## UDP-N-acetylglucosamine--N-acetylmuramyl-(pentapeptide) pyrophosphoryl-undecaprenol N-acetylglucosamine transferase (murG), Proteus mirabilis

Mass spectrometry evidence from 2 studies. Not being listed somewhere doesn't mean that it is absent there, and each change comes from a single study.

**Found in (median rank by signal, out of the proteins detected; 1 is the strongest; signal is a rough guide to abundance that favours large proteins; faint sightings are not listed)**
biofilm (Proteus mirabilis with Escherichia coli) | #840 of 5300 (1 study)
biofilm (Proteus mirabilis with Escherichia coli with Enterococcus faecalis) | #920 of 5700 (1 study)
biofilm (Proteus mirabilis with Enterococcus faecalis) | #910 of 5000 (1 study)
cultured cells | #550 of 1700 (1 study)